## Arabidopsis thaliana VHA-D (V-type proton ATPase subunit D)

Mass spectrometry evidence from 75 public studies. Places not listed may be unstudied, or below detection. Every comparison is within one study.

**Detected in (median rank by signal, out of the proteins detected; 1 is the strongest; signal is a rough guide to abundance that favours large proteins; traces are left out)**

- leaf trichomes | #99 of 940 (1 study)
- root | #650 of 5700 (6 studies, 220 to 1400)
- leaf epidermis | #550 of 3700 (1 study)
- whole plant | #640 of 4600 (5 studies, 370 to 1100)
- cell suspension culture | #740 of 4800 (1 study)
- leaf epidermis (Arabidopsis thaliana with Fusarium graminearum) | #700 of 3600 (1 study)
- shoot | #860 of 4400 (5 studies, 600 to 950)
- leaf | #650 of 2300 (16 studies, middle half 510 to 790)
- seedling | #850 of 3800 (21 studies, middle half 530 to 1200)
- cultured cells | #1000 of 3500 (3 studies, 980 to 1100)
- rosette | #850 of 2500 (5 studies, 600 to 1100)
- seed | #1200 of 4600 (2 studies, 750 to 1600)
- seedling (Arabidopsis thaliana with Actinacidiphila bryophytorum) | #850 of 2400 (1 study)
- seedling (Arabidopsis thaliana with Actinacidiphila cocklensis) | #920 of 2400 (1 study)
- dry seed | #1000 of 2800 (1 study)

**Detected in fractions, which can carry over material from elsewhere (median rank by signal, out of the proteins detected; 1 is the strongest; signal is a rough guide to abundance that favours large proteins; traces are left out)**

- root, plasma membrane | #59 of 4800 (1 study)
- leaf, Golgi apparatus | #58 of 730 (1 study)
- leaf, membranes | #120 of 2000 (2 studies, 87 to 160)
- cultured cells, clathrin-coated vesicles | #180 of 3400 (1 study)
- inflorescence, nuclei-enriched extract | #280 of 3200 (1 study)
- hypocotyl, membranes | #160 of 910 (1 study)
- chloroplasts | #340 of 3700 (1 study)
- pollen, mitochondria | #210 of 880 (1 study)
- seed, polysomes | #670 of 5300 (1 study)
- seed, monosomes | #1300 of 6300 (1 study)
- cell suspension culture, soluble fraction | #1600 of 6000 (1 study)

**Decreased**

- Arabidopsis thaliana plants; carbon starvation vs control with carbon, in atg7 knockout: 1.5-fold (n=4)
- Arabidopsis thaliana plants; carbon starvation vs control with carbon, in atg8 nine-gene mutant: 1.5-fold (n=4)

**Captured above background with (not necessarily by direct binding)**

- anti-GFP pull-downs from Arabidopsis thaliana seedlings; GFP-FREE1 pull-down vs GFP alone: quantified only in GFP-FREE1 (n=3)
- anti-GFP pull-downs from three-week-old Arabidopsis thaliana plants; SWP73A-YFP pull-down vs YFP-only control: 2.9-fold (n=6)
- anti-GFP pull-downs from three-week-old Arabidopsis thaliana plants; SWP73B-YFP pull-down vs YFP-only control: 2.6-fold (n=6)
- anti-GFP pull-downs from 5-day-old Arabidopsis thaliana seedlings; TML-GFP pull-down vs Col-0 control pull-down: quantified only in TML-GFP bait (n=3)
- anti-GFP pull-downs from 5-day-old Arabidopsis thaliana seedlings; TML-AP-2μ-linker-GFP pull-down vs Col-0 control pull-down: quantified only in TML-AP2u-linker-GFP bait (n=3)
- anti-GFP pull-downs from 3-week-old Arabidopsis thaliana plants; AtMC3-GFP pull-down vs wild-type (no GFP) pull-down, both well-watered: 11-fold (n=4)